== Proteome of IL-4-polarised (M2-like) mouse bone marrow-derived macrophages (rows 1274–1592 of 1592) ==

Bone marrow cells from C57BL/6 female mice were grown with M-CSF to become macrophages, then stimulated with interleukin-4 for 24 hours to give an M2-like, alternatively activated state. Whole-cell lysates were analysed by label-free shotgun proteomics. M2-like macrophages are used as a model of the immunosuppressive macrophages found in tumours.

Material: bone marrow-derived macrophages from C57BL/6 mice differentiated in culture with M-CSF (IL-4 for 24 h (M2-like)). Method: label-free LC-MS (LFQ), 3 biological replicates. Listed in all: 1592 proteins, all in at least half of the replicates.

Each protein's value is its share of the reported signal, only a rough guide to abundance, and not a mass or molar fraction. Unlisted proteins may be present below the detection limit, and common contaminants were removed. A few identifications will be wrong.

symbol	accession	protein_name	share (ppm)	found_in
Rbm39	Q8VH51	RNA-binding protein 39	77	3/3
Sec13	Q9D1M0	Protein SEC13 homolog	77	2/3
Arhgap25	Q8BYW1	Rho GTPase-activating protein 25	77	3/3
Eml2	Q7TNG5	Echinoderm microtubule-associated protein-like 2	77	2/3
Nae1	Q8VBW6	NEDD8-activating enzyme E1 regulatory subunit	77	2/3
Cd2ap	Q9JLQ0	CD2-associated protein	76	3/3
Osbp	Q3B7Z2	Oxysterol-binding protein 1	76	3/3
Cops7a	Q9CZ04	COP9 signalosome complex subunit 7a	76	3/3
Adsl	P54822	Adenylosuccinate lyase	76	3/3
Gmppb	Q8BTZ7	Mannose-1-phosphate guanylyltransferase catalytic subunit beta	76	2/3
Casp3	P70677	Caspase-3	75	3/3
Akr1b10	G5E895	MCG142264, isoform CRA_b	75	3/3
Washc1	Q8VDD8	WASH complex subunit 1	75	2/3
Rasa3	Q60790	Ras GTPase-activating protein 3	75	2/3
Elob	P62869	Elongin-B	75	2/3
Malt1	Q2TBA3	Mucosa-associated lymphoid tissue lymphoma translocation protein 1 homolog	75	3/3
Sh3glb1	Q9JK48	Endophilin-B1	74	3/3
Fubp1	Q91WJ8	Far upstream element-binding protein 1	74	3/3
Hibadh	Q99L13	3-hydroxyisobutyrate dehydrogenase, mitochondrial	74	3/3
Anp32a	O35381	Acidic leucine-rich nuclear phosphoprotein 32 family member A	73	2/3
Cyb5b	Q9CQX2	Cytochrome b5 type B	73	2/3
Mapk14	P47811	Mitogen-activated protein kinase 14	73	3/3
Pstpip1	P97814	Proline-serine-threonine phosphatase-interacting protein 1	73	3/3
Arl6ip5	Q8R5J9	PRA1 family protein 3	73	2/3
Ctbp1	O88712	C-terminal-binding protein 1	73	3/3
Uchl3/Uchl4	Q9JKB1	Ubiquitin carboxyl-terminal hydrolase isozyme L3	73	3/3
Lman1	Q9D0F3	Protein ERGIC-53	73	2/3
Sec11a	Q9R0P6	Signal peptidase complex catalytic subunit SEC11A	73	3/3
Snx12	O70493	Sorting nexin-12	72	2/3
Ttll12	Q3UDE2	Tubulin--tyrosine ligase-like protein 12	72	3/3
Ipo9	Q91YE6	Importin-9	72	2/3
Ero1a	Q8R180	ERO1-like protein alpha	72	3/3
Bin1	O08539	Myc box-dependent-interacting protein 1	71	3/3
Pgap1	Q3UUQ7	GPI inositol-deacylase	71	3/3
Gbe1	Q9D6Y9	1,4-alpha-glucan-branching enzyme	71	2/3
Sh3pxd2b	A2AAY5	SH3 and PX domain-containing protein 2B	71	2/3
Tfg	Q9Z1A1	Protein Tfg	70	2/3
Galc	P54818	Galactocerebrosidase	70	3/3
Dnaja2	Q9QYJ0	DnaJ homolog subfamily A member 2	69	2/3
Ap3s1	Q9DCR2	AP-3 complex subunit sigma-1	69	3/3
Scamp1	Q8K021	Secretory carrier-associated membrane protein 1	69	3/3
Cpt2	P52825	Carnitine O-palmitoyltransferase 2, mitochondrial	69	2/3
Atg5	Q99J83	Autophagy protein 5	69	3/3
Pla2g4a	P47713	Cytosolic phospholipase A2	69	3/3
Smu1	Q3UKJ7	WD40 repeat-containing protein SMU1	69	3/3
Idh3g	P70404	Isocitrate dehydrogenase [NAD] subunit gamma 1, mitochondrial	69	2/3
Lmnb1	P14733	Lamin-B1	68	2/3
Grk2	Q99MK8	Beta-adrenergic receptor kinase 1	68	3/3
Csnk2a1	Q60737	Casein kinase II subunit alpha	68	3/3
Ppp1r7	Q3UM45	Protein phosphatase 1 regulatory subunit 7	68	3/3
Ptpn23	Q6PB44	Tyrosine-protein phosphatase non-receptor type 23	68	3/3
Psmd10	Q9Z2X2	26S proteasome non-ATPase regulatory subunit 10	67	2/3
Serpinb8	O08800	Serpin B8	67	2/3
Ifi30	Q9ESY9	Gamma-interferon-inducible lysosomal thiol reductase	67	3/3
RtcA	Q9D7H3	RNA 3'-terminal phosphate cyclase	67	2/3
Map4	P27546	Microtubule-associated protein 4	67	3/3
Vps39	Q8R5L3	Vam6/Vps39-like protein	67	3/3
Prkcb	P68404	Protein kinase C beta type	67	3/3
Gpx1	P11352	Glutathione peroxidase 1	67	2/3
Vps16	Q920Q4	Vacuolar protein sorting-associated protein 16 homolog	66	2/3
Ilvbl	Q8BU33	2-hydroxyacyl-CoA lyase 2	66	3/3
Sts	P50427	Steryl-sulfatase	66	3/3
Emc7	Q9EP72	Endoplasmic reticulum membrane protein complex subunit 7	66	3/3
Gabarap/Gabarapl1	Q9DCD6	Gamma-aminobutyric acid receptor-associated protein	66	2/3
Lcp2	Q60787	Lymphocyte cytosolic protein 2	66	3/3
Zbp1	Q9QY24	Z-DNA-binding protein 1	66	3/3
Api5	O35841	Apoptosis inhibitor 5	65	2/3
Copg2	Q9QXK3	Coatomer subunit gamma-2	65	2/3
Rab3gap1	Q80UJ7	Rab3 GTPase-activating protein catalytic subunit	65	3/3
Dock8	Q8C147	Dedicator of cytokinesis protein 8	65	2/3
Macf1	Q9QXZ0	Microtubule-actin cross-linking factor 1, isoforms 1/2/3/4	65	3/3
Myo18a	Q9JMH9	Unconventional myosin-XVIIIa	65	3/3
Rasa4	Q6PFQ7	Ras GTPase-activating protein 4	65	3/3
Anp32e	P97822	Acidic leucine-rich nuclear phosphoprotein 32 family member E	65	2/3
Vps37c	Q8R105	Vacuolar protein sorting-associated protein 37C	64	2/3
Atp2b1	G5E829	Plasma membrane calcium-transporting ATPase 1	64	3/3
Sf3a1	Q8K4Z5	Splicing factor 3A subunit 1	64	2/3
Lypla1	P97823	Acyl-protein thioesterase 1	64	2/3
Pon2	Q62086	Serum paraoxonase/arylesterase 2	64	3/3
Clec7a	Q6QLQ4	C-type lectin domain family 7 member A	64	3/3
Cops6	O88545	COP9 signalosome complex subunit 6	64	2/3
Rexo2	Q9D8S4	Oligoribonuclease, mitochondrial	64	3/3
Ifi47	Q61635	GTP-binding protein	64	3/3
Rufy1	Q8BIJ7	RUN and FYVE domain-containing protein 1	63	2/3
Dpp7	Q9ET22	Dipeptidyl peptidase 2	63	3/3
Cdk5	P49615	Cyclin-dependent kinase 5	63	3/3
Hp1bp3	Q3TEA8	Heterochromatin protein 1-binding protein 3	63	2/3
Acot1/Acot2	O55137	Acyl-coenzyme A thioesterase 1	63	3/3
Ap1g1	P22892	AP-1 complex subunit gamma-1	63	2/3
Uckl1	Q91YL3	Uridine-cytidine kinase-like 1	62	3/3
Cad	B2RQC6	Multifunctional protein CAD	62	3/3
Ptpn11	P35235	Tyrosine-protein phosphatase non-receptor type 11	62	2/3
Idh3b	Q91VA7	Isocitrate dehydrogenase	62	3/3
Srgap2	Q91Z67	SLIT-ROBO Rho GTPase-activating protein 2	62	3/3
Cyth4	Q80YW0	Cytohesin-4	61	2/3
Ctps2	P70303	CTP synthase 2	61	2/3
Mrpl12	Q9DB15	Large ribosomal subunit protein bL12m	61	3/3
Luc7l2	Q7TNC4	Putative RNA-binding protein Luc7-like 2	61	2/3
Man2c1	Q91W89	Alpha-mannosidase 2C1	61	2/3
Ptbp3	Q8BHD7	Polypyrimidine tract-binding protein 3	61	3/3
Sec24d	Q6NXL1	Protein Sec24d	61	3/3
Sf3b1	Q99NB9	Splicing factor 3B subunit 1	61	3/3
Sfxn1	Q99JR1	Sideroflexin-1	60	3/3
Nfkb1	P25799	Nuclear factor NF-kappa-B p105 subunit	60	3/3
Cse1l	Q9ERK4	Exportin-2	60	3/3
Sar1b	Q9CQC9	Small COPII coat GTPase SAR1B	59	2/3
Dhx58	Q99J87	ATP-dependent RNA helicase DHX58	59	3/3
Dock10	Q8BZN6	Dedicator of cytokinesis protein 10	59	2/3
Cert1	Q9EQG9	Ceramide transfer protein	59	3/3
Trappc11	B2RXC1	Trafficking protein particle complex subunit 11	59	3/3
Lactb2	Q99KR3	Endoribonuclease LACTB2	59	2/3
Ddx17	Q501J6	Probable ATP-dependent RNA helicase DDX17	58	3/3
Ppp2r5a	Q6PD03	Serine/threonine-protein phosphatase 2A 56 kDa regulatory subunit alpha isoform	58	2/3
Rcc2	Q8BK67	Protein RCC2	58	3/3
Abcf1	Q6P542	ATP-binding cassette sub-family F member 1	58	3/3
Stat6	P52633	Signal transducer and transcription activator 6	57	3/3
Ilf2	Q9CXY6	Interleukin enhancer-binding factor 2	57	3/3
Mgst1	Q91VS7	Microsomal glutathione S-transferase 1	57	2/3
Cln5	Q3UMW8	Bis(monoacylglycero)phosphate synthase CLN5	57	3/3
Acot9/Acot10	Q9R0X4	Acyl-coenzyme A thioesterase 9, mitochondrial	57	3/3
Smarcc2/Smarcc1	Q6PDG5	SWI/SNF complex subunit SMARCC2	57	3/3
Smad2	Q62432	Mothers against decapentaplegic homolog 2	57	3/3
Arfip1	G5E8V9	Arfaptin-1	57	3/3
Stk4/Stk3	Q9JI11	Serine/threonine-protein kinase 4	57	2/3
Flot2	Q60634	Flotillin-2	56	3/3
Niban1	Q3UW53	Protein Niban 1	56	3/3
Jpt2	Q6PGH2	Jupiter microtubule associated homolog 2	56	2/3
Wnk1	P83741	Serine/threonine-protein kinase WNK1	56	3/3
Strn	O55106	Striatin	56	3/3
Igf2bp2	Q5SF07	Insulin-like growth factor 2 mRNA-binding protein 2	55	3/3
Abi3	Q8BYZ1	ABI gene family member 3	55	3/3
Ndufs3	Q9DCT2	NADH dehydrogenase [ubiquinone] iron-sulfur protein 3, mitochondrial	55	2/3
Rragc/Rragd	Q99K70	Ras-related GTP-binding protein C	55	3/3
Rftn1	Q6A0D4	Raftlin	55	3/3
Hspa4l	P48722	Heat shock 70 kDa protein 4L	55	3/3
Carhsp1	Q9CR86	Calcium-regulated heat stable protein 1	55	2/3
Selenbp1/Selenbp2	P17563	Methanethiol oxidase	54	2/3
Sec63	Q8VHE0	Translocation protein SEC63 homolog	54	2/3
Osbpl11	Q8CI95	Oxysterol-binding protein-related protein 11	54	2/3
Gfm1	Q8K0D5	Elongation factor G, mitochondrial	54	2/3
Atxn2l	Q7TQH0	Ataxin-2-like protein	53	3/3
Commd10	Q8JZY2	COMM domain-containing protein 10	53	2/3
Mcl1	P97287	Induced myeloid leukemia cell differentiation protein Mcl-1 homolog	53	2/3
Psmg1	Q9JK23	Proteasome assembly chaperone 1	53	3/3
Fabp3	P11404	Fatty acid-binding protein, heart	53	3/3
Nrdc	Q8BHG1	Nardilysin	53	2/3
Gatd1	Q8BFQ8	Glutamine amidotransferase-like class 1 domain-containing protein 1	52	2/3
Snx4	Q91YJ2	Sorting nexin-4	52	2/3
Vwa8	Q8CC88	von Willebrand factor A domain-containing protein 8	52	2/3
Csnk2a2	O54833	Casein kinase II subunit alpha'	52	3/3
Ube2k	P61087	Ubiquitin-conjugating enzyme E2 K	52	2/3
Gss	P51855	Glutathione synthetase	52	2/3
Cops8	Q8VBV7	COP9 signalosome complex subunit 8	52	3/3
G3bp1	P97855	Ras GTPase-activating protein-binding protein 1	51	3/3
Srprb	P47758	Signal recognition particle receptor subunit beta	51	2/3
Bub3	Q9WVA3	Mitotic checkpoint protein BUB3	51	3/3
Irf2bp2	E9Q1P8	Interferon regulatory factor 2-binding protein 2	50	3/3
Clptm1	Q8VBZ3	Putative lipid scramblase CLPTM1	50	2/3
Stim1	P70302	Stromal interaction molecule 1	50	2/3
Gmip	Q6PGG2	GEM-interacting protein	50	3/3
Cmas	Q99KK2	N-acylneuraminate cytidylyltransferase	50	3/3
Sucla2	Q9Z2I9	Succinate--CoA ligase [ADP-forming] subunit beta, mitochondrial	50	3/3
Srrm1	Q52KI8	Serine/arginine repetitive matrix protein 1	50	3/3
Bpnt1	Q9Z0S1	3'(2'),5'-bisphosphate nucleotidase 1	50	2/3
Mapkapk3	Q3UMW7	MAP kinase-activated protein kinase 3	50	3/3
Ilk	O55222	Scaffold protein ILK	49	2/3
Mcts1/Mcts2	Q9DB27	Malignant T-cell-amplified sequence 1	49	3/3
Isoc2a	P85094	Isochorismatase domain-containing protein 2A	49	2/3
Derl2	Q8BNI4	Derlin-2	49	3/3
Dok3	Q9QZK7	Docking protein 3	48	2/3
Gyg1	Q9R062	Glycogenin-1	48	3/3
Rdh11	Q9QYF1	Retinol dehydrogenase 11	48	2/3
Ehbp1l1	Q99MS7	EH domain-binding protein 1-like protein 1	48	3/3
Brcc3	P46737	Lys-63-specific deubiquitinase BRCC36	47	2/3
Rufy3	Q9D394	Protein RUFY3	47	2/3
Ralb	Q9JIW9	Ras-related protein Ral-B	47	3/3
Aldh1b1	Q9CZS1	Aldehyde dehydrogenase X, mitochondrial	47	3/3
Mroh1	E0CZ22	Maestro heat-like repeat-containing protein family member 1	47	3/3
Fis1	Q9CQ92	Mitochondrial fission 1 protein	46	2/3
Tgtp1	Q62293	T-cell-specific guanine nucleotide triphosphate-binding protein 1	46	3/3
Synj1	Q8CHC4	Synaptojanin-1	46	3/3
Cpne2	P59108	Copine-2	46	3/3
Slc25a22	Q9D6M3	Mitochondrial glutamate carrier 1	45	3/3
Agfg1	Q8K2K6	Arf-GAP domain and FG repeat-containing protein 1	45	3/3
Dok1	P97465	Docking protein 1	45	3/3
Rcc1	Q8VE37	Regulator of chromosome condensation	45	3/3
Cpne1	Q8C166	Copine-1	45	2/3
Nek9	Q8K1R7	Serine/threonine-protein kinase Nek9	45	3/3
Tpr	F6ZDS4	Nucleoprotein TPR	45	3/3
Sgta	Q8BJU0	Small glutamine-rich tetratricopeptide repeat-containing protein alpha	44	2/3
Rbm47	Q91WT8	RNA-binding protein 47	44	3/3
Aldh18a1	Q9Z110	Delta-1-pyrroline-5-carboxylate synthase	44	3/3
Mtrex	Q9CZU3	Exosome RNA helicase MTR4	44	3/3
Sec61a1	P61620	Protein transport protein Sec61 subunit alpha isoform 1	44	2/3
Pml	Q60953	Protein PML	44	2/3
Tomm40	Q9QYA2	Mitochondrial import receptor subunit TOM40 homolog	44	2/3
Tsfm	Q9CZR8	Elongation factor Ts, mitochondrial	44	2/3
Acsl5	Q8JZR0	Long-chain-fatty-acid--CoA ligase 5	44	3/3
Mboat7	Q8CHK3	Membrane-bound acylglycerophosphatidylinositol O-acyltransferase MBOAT7	44	2/3
Bin2	D3Z6Q9	Bridging integrator 2	43	3/3
Vps33a	Q9D2N9	Vacuolar protein sorting-associated protein 33A	43	2/3
Vps41	Q5KU39	Vacuolar protein sorting-associated protein 41 homolog	43	2/3
Ifih1	Q8R5F7	Interferon-induced helicase C domain-containing protein 1	43	2/3
Rasa1	E9PYG6	Protein Rasa1	43	3/3
Tbl1x	Q9QXE7	F-box-like/WD repeat-containing protein TBL1X	43	2/3
Washc4	Q3UMB9	WASH complex subunit 4	43	2/3
Stat3	P42227	Signal transducer and activator of transcription 3	43	3/3
Hdhd2	Q3UGR5	Haloacid dehalogenase-like hydrolase domain-containing protein 2	42	3/3
Ppa1	Q9D819	Inorganic pyrophosphatase	42	2/3
Nrp2	O35375	Neuropilin-2	42	2/3
Dek	Q7TNV0	Protein DEK	42	2/3
Ppp6c	Q9CQR6	Serine/threonine-protein phosphatase 6 catalytic subunit	42	2/3
Prkaca	P05132	cAMP-dependent protein kinase catalytic subunit alpha	42	2/3
Dhrs7b	Q99J47	Dehydrogenase/reductase SDR family member 7B	42	2/3
Commd2	Q8BXC6	COMM domain-containing protein 2	42	3/3
Gk	Q64516	Glycerol kinase	41	2/3
Fus	P56959	RNA-binding protein FUS	41	2/3
Alg5	Q9DB25	Dolichyl-phosphate beta-glucosyltransferase	41	3/3
Tra2a	Q6PFR5	Transformer-2 protein homolog alpha	41	2/3
Mecr	Q9DCS3	Enoyl-[acyl-carrier-protein] reductase, mitochondrial	41	2/3
Ap1s1	P61967	AP-1 complex subunit sigma-1A	41	2/3
Drg2	Q9QXB9	Developmentally-regulated GTP-binding protein 2	41	2/3
Snap29	Q9ERB0	Synaptosomal-associated protein 29	41	2/3
Lpcat2	Q8BYI6	Lysophosphatidylcholine acyltransferase 2	41	3/3
Ap2s1	P62743	AP-2 complex subunit sigma	41	2/3
Ccdc47	Q9D024	PAT complex subunit CCDC47	40	2/3
Golga3	P55937	Golgin subfamily A member 3	40	3/3
Swap70	Q6A028	Switch-associated protein 70	40	3/3
Tmco1	Q921L3	Calcium load-activated calcium channel	40	2/3
Galnt7	Q80VA0	N-acetylgalactosaminyltransferase 7	40	2/3
Pfdn5	Q9WU28	Prefoldin subunit 5	40	3/3
Klc2	O88448	Kinesin light chain 2	40	3/3
Rras/Rras2	P10833	Ras-related protein R-Ras	39	2/3
Sf3b2	Q3UJB0	Splicing factor 3B subunit 2	39	3/3
Preb	Q9WUQ2	Guanine nucleotide-exchange factor SEC12	39	2/3
Emc1	Q8C7X2	ER membrane protein complex subunit 1	39	2/3
Larp1	Q6ZQ58	La-related protein 1	39	2/3
Pltp	P55065	Phospholipid transfer protein	39	2/3
Vps35l	Q8BWQ6	VPS35 endosomal protein-sorting factor-like	39	2/3
Snx27	Q3UHD6	Sorting nexin-27	39	2/3
Nsun2	Q1HFZ0	RNA cytosine C(5)-methyltransferase NSUN2	38	2/3
Map7d1	A2AJI0	MAP7 domain-containing protein 1	38	2/3
Exoc4	O35382	Exocyst complex component 4	38	3/3
Asns	Q61024	Asparagine synthetase [glutamine-hydrolyzing]	38	2/3
Stxbp5	Q8K400	Syntaxin-binding protein 5	37	2/3
Tnfaip2	Q61333	Tumor necrosis factor alpha-induced protein 2	37	3/3
Clint1	Q99KN9	Clathrin interactor 1	37	3/3
Trafd1	Q3UDK1	TRAF-type zinc finger domain-containing protein 1	36	3/3
Kgd4	Q9CQX8	Alpha-ketoglutarate dehydrogenase component 4	36	2/3
Adk	P55264	Adenosine kinase	36	3/3
Rmdn1	Q9DCV4	Regulator of microtubule dynamics protein 1	35	2/3
Ankrd44	B2RXR6	Serine/threonine-protein phosphatase 6 regulatory ankyrin repeat subunit B	35	2/3
Pdhx	Q8BKZ9	Pyruvate dehydrogenase protein X component, mitochondrial	35	2/3
Chd4	Q6PDQ2	Chromodomain-helicase-DNA-binding protein 4	35	2/3
Ano6	Q6P9J9	Anoctamin-6	35	2/3
Lactb	Q9EP89	Serine beta-lactamase-like protein LACTB, mitochondrial	34	2/3
Crlf3	Q9Z2L7	Cytokine receptor-like factor 3	34	3/3
Urod	P70697	Uroporphyrinogen decarboxylase	34	2/3
Sel1l	Q9Z2G6	Protein sel-1 homolog 1	34	2/3
Ech1	O35459	Delta(3,5)-Delta(2,4)-dienoyl-CoA isomerase, mitochondrial	34	2/3
Abce1	P61222	ATP-binding cassette sub-family E member 1	34	3/3
Tex264	E9Q137	Testis-expressed protein 264 homolog	33	2/3
Rassf4	Q8CB96	Ras association domain-containing protein 4	33	2/3
Blnk	Q9QUN3	B-cell linker protein	33	2/3
Eps15l1	Q60902	Epidermal growth factor receptor substrate 15-like 1	32	2/3
Trim25	Q61510	E3 ubiquitin/ISG15 ligase TRIM25	32	2/3
Fkbp4	P30416	Peptidyl-prolyl cis-trans isomerase FKBP4	32	3/3
Itm2b	O89051	Integral membrane protein 2B	32	2/3
Pnkp	Q9JLV6	Bifunctional polynucleotide phosphatase/kinase	32	3/3
Gbp7	Q91Z40	Guanylate-binding protein 7	32	2/3
H1-5	P43276	Histone H1.5	32	2/3
Rtcb	Q99LF4	RNA-splicing ligase RtcB homolog	32	2/3
Mrpl4	Q9DCU6	Large ribosomal subunit protein uL4m	31	2/3
Nfu1	Q9QZ23	NFU1 iron-sulfur cluster scaffold homolog, mitochondrial	29	2/3
Acsl3	Q9CZW4	Fatty acid CoA ligase Acsl3	29	2/3
Wdr5	P61965	WD repeat-containing protein 5	28	2/3
Rbbp4	Q60972	Histone-binding protein RBBP4	28	2/3
Fgd3	O88842	FYVE, RhoGEF and PH domain-containing protein 3	28	2/3
Diaph2	O70566	Protein diaphanous homolog 2	28	2/3
Serbp1	Q9CY58	SERPINE1 mRNA-binding protein 1	28	2/3
Ppp6r1	Q7TSI3	Serine/threonine-protein phosphatase 6 regulatory subunit 1	28	2/3
Rab3gap2	Q8BMG7	Rab3 GTPase-activating protein non-catalytic subunit	27	2/3
Dnajc11	Q5U458	DnaJ homolog subfamily C member 11	27	2/3
Cyria	Q8BHZ0	CYFIP-related Rac1 interactor A	27	2/3
Ppp2r5e	Q61151	Serine/threonine-protein phosphatase 2A 56 kDa regulatory subunit epsilon isoform	26	2/3
Actl6a	Q9Z2N8	Actin-like protein 6A	26	2/3
Eif2a	Q8BJW6	Eukaryotic translation initiation factor 2A	26	2/3
Oasl2	Q9Z2F2	2'-5'-oligoadenylate synthase-like protein 2	25	2/3
Plxna1	P70206	Plexin-A1	25	2/3
Galnt2	Q6PB93	Polypeptide N-acetylgalactosaminyltransferase 2	25	2/3
Lyn	P25911	Tyrosine-protein kinase Lyn	25	2/3
Hvcn1	Q3U2S8	Voltage-gated hydrogen channel 1	25	2/3
Crk	Q64010	Adapter molecule crk	24	2/3
Tigar	Q8BZA9	Fructose-2,6-bisphosphatase TIGAR	24	2/3
Ddx23	D3Z0M9	MCG18410, isoform CRA_a	24	2/3
Exoc5	Q3TPX4	Exocyst complex component 5	24	2/3
Dennd4b	Q3U1Y4	DENN domain-containing protein 4B	24	2/3
Pirb	P97484	Paired immunoglobulin-like receptor B	23	2/3
Rab11fip5	Q8R361	Rab11 family-interacting protein 5	23	2/3
Appl1	Q8K3H0	DCC-interacting protein 13-alpha	22	2/3
Rer1	Q9CQU3	Protein RER1	22	2/3
Nubp2	Q9R061	Cytosolic Fe-S cluster assembly factor NUBP2	22	2/3
Rab35	Q6PHN9	Ras-related protein Rab-35	22	2/3
Cnot1	Q6ZQ08	CCR4-NOT transcription complex subunit 1	21	2/3
Pafah1b3	Q61205	Platelet-activating factor acetylhydrolase IB subunit alpha1	20	2/3
Pgrmc1	O55022	Membrane-associated progesterone receptor component 1	20	2/3
Ptpn12	P35831	Tyrosine-protein phosphatase non-receptor type 12	20	2/3
Slc44a1	Q6X893	Choline transporter-like protein 1	19	2/3
Cul1	Q9WTX6	Cullin-1	19	2/3
Mtfr1l	Q9CWE0	Mitochondrial fission regulator 1-like	18	2/3
Nadk	P58058	NAD kinase	18	2/3
Aldh3a2	P47740	Aldehyde dehydrogenase family 3 member A2	17	2/3
Marcks	P26645	Myristoylated alanine-rich C-kinase substrate	16	2/3
Slc29a3	Q99P65	Equilibrative nucleoside transporter 3	16	2/3
Arhgef6	Q8K4I3	Rho guanine nucleotide exchange factor 6	16	2/3
Prpsap1	Q9D0M1	Phosphoribosyl pyrophosphate synthase-associated protein 1	15	2/3
Mybbp1a	Q7TPV4	Myb-binding protein 1A	13	2/3
Hgs	Q99LI8	Hepatocyte growth factor-regulated tyrosine kinase substrate	13	2/3
Ptgs2	Q05769	Prostaglandin G/H synthase 2	9.2	2/3